ATP-binding cassette, sub-family G (WHITE), member 3-like 1 (Abcg3l1) in Rattus norvegicus

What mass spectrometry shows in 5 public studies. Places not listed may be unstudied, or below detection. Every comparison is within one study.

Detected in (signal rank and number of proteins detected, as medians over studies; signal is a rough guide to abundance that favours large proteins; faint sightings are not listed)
• primary hepatocytes [no. 1300 of 2200 (1 study)]
• INS-1E cells [no. 4900 of 10000 (1 study)]

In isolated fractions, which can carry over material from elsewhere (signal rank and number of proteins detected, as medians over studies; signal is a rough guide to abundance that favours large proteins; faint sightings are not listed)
• liver, microsomes [no. 530 of 5400 (1 study)]

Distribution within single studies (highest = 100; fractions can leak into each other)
• fractions of INS-1E cells: membranes 100, whole 46, nucleus 44

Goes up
• NHE6 knockout vs wild type, in hippocampus of 8.5-month-old male rats: 1.4-fold (n=7)

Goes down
• 3 days of differentiation vs undifferentiated myoblasts, in membrane-enriched fraction of rat L6 myoblast cell line differentiated into myotubes: 1.5-fold (n=3)
• 7-day myotubes vs undifferentiated myoblasts, in membrane-enriched fraction of rat L6 myoblast cell line differentiated into myotubes: 2.2-fold (n=3)

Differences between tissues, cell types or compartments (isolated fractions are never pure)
• membrane fraction vs total lysate, in Rattus norvegicus INS-1E cells: 1.7-fold higher (n=3)